# MGAL_10B029034 (Elongin-B), Mytilus galloprovincialis

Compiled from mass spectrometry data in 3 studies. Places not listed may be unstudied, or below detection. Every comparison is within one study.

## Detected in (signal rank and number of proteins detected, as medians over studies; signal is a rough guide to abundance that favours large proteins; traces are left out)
gill: no. 520 of 3600 (1 study)
hemocytes: no. 530 of 1100 (1 study)
oocytes: no. 1300 of 2700 (1 study)